## bin3 (7SK snRNA methylphosphate capping enzyme bin3), Drosophila melanogaster

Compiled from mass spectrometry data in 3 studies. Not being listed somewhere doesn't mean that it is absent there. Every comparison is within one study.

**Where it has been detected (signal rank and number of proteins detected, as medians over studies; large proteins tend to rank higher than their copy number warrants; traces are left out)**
S2R+ cells: rank 2900 of 4200 (1 study)

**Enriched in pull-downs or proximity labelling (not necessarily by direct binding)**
nuclear extracts of Drosophila S2 cells; hangover-GFP anti-GFP IP vs untagged control anti-GFP IP: 4.6× (n=3)

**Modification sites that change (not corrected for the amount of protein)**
K880 SUMOylation (diGly remnant on lysine) (Q7K480): ovaries of adult Drosophila melanogaster, Ni-affinity purified and K-GG enriched; 6xHis-SUMO-TR pull-down vs wild-type control pull-down: 4.1× higher (n=3)